**PDZ domain-containing protein 8 (Pdzd8), Rattus norvegicus**

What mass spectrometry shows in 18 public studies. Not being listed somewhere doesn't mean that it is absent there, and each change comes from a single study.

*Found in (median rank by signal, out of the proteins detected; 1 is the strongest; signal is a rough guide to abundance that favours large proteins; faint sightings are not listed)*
  frontal cortex: rank 2100 of 6700 (1 study)
  nucleus accumbens: rank 2300 of 4600 (1 study)
  medial amygdala: rank 2300 of 4500 (1 study)
  trigeminal ganglion: rank 2400 of 4800 (1 study)
  cerebellar white matter: rank 2500 of 4900 (1 study)
  spinal cord: rank 2900 of 6700 (2 studies, 1200 to 4600)
  hippocampus: rank 3300 of 8500 (2 studies, 3100 to 3600)
  cerebellum molecular layer: rank 2700 of 5100 (1 study)
  heart: rank 3100 of 6700 (1 study)
  R28 cells: rank 2600 of 4200 (1 study)
  neurointermediate lobe of pituitary: rank 3700 of 7400 (2 studies, 2800 to 4600)
  INS-1E cells: rank 4400 of 10000 (1 study)
  primitive heart tube: rank 3800 of 7100 (1 study)
  cultured neuronal cells: rank 3800 of 6300 (1 study)
  heart primordium: rank 4600 of 7200 (1 study)
  bone marrow mesenchymal stromal cells: rank 5000 of 7300 (1 study)

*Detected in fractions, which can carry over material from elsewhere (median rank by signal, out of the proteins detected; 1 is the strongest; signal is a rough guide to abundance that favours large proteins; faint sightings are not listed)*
  L6 myoblasts, membranes: rank 470 of 6200 (1 study)
  frontal cortex, synaptosomes: rank 1800 of 6700 (1 study)
  INS-1E cells, membranes: rank 2300 of 9300 (1 study)

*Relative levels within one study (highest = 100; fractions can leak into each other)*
  fractions of INS-1E cells: membranes 100, whole 36, nucleus 18

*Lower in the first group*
  membrane-enriched fraction of rat L6 myoblast cell line differentiated into myotubes | 7-day myotubes vs undifferentiated myoblasts | 1.4x (n=3)

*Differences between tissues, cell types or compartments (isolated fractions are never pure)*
  Rattus norvegicus INS-1E cells | membrane fraction vs total lysate | 2.2x higher (n=3)
  Rattus norvegicus INS-1E cells | nucleus vs total lysate | 2.1x lower (n=3)